# cka-2 Choline kinase A2 in Caenorhabditis elegans

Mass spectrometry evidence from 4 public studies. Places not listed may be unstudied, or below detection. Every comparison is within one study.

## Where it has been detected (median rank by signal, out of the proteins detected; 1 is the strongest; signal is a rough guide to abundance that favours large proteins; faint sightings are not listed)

- L4 larva [#3500 of 6000 (1 study)]

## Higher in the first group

- added Sip1 vs no added chaperone — soluble fraction of lysate from non-synchronized hsp-17 deletion Caenorhabditis elegans heated at 37 °C — 1.7x (n=4)

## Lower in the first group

- L3 larvae (exiting dauer) vs dauer larvae — whole daf-2(e1370) mutant Caenorhabditis elegans larvae — quantified only in dauer (n=3)
- day 6 vs day 0, wild type — insoluble protein aggregates from Caenorhabditis elegans — quantified only in wt D0 (n=3)